INPP5B – HGNC Symbol in Bos taurus [A0A3Q1LUU0]

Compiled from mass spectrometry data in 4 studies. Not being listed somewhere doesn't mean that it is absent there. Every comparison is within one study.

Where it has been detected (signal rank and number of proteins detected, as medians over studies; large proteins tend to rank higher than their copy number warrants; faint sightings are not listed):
• peripheral blood lymphocytes | rank 1100 of 1900 (1 study)
• submandibular gland | rank 2000 of 3100 (1 study)
• arcuate nucleus | rank 2700 of 4300 (1 study)
• kidney | rank 3300 of 5200 (1 study)